## UPF0306 protein YhbP (yhbP) in Escherichia coli

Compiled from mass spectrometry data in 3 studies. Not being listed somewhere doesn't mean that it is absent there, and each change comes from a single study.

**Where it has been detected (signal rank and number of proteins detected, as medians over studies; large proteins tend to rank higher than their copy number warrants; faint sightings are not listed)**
biofilm: #1700 of 2400 (1 study)

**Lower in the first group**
Escherichia coli K-12 MG1655 cultures | lon E240K suppressor vs rnpA49 parent, both at 40 C | 1.4× (n=2)
Escherichia coli K-12 MG1655 cultures | 5x rnpA49 amplification vs rnpA49 parent, both at 30 C | 1.3× (n=2)
Escherichia coli K-12 MG1655 cultures | 5x rnpA49 amplification vs rnpA49 parent, both at 40 C | 1.6× (n=2)

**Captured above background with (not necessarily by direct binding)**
pull-downs from Escherichia coli MG1655 lysate with immobilized DXPS-ABP 1 adducts | DXPS-ABP 1 adduct pull-down vs biotin control | 2.1× (n=3, technical repeats)